== DKFZp686E1899 (Uncharacterized protein DKFZp686E1899) in Homo sapiens ==

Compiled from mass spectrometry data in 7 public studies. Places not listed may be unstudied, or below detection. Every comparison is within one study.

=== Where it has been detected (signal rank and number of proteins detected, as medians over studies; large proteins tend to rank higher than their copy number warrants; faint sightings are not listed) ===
• craniopharyngioma | #560 of 5300 (1 study)
• gingival fibroblasts (Homo sapiens with Human alphaherpesvirus 1) | #910 of 5200 (1 study)
• T2 cells | #880 of 4700 (1 study)
• coronary artery smooth muscle cells | #930 of 3600 (2 studies, 740 to 1100)
• T24 cells | #1800 of 5700 (1 study)
• hTERT-BJ-5ta fibroblasts | #1200 of 2300 (1 study)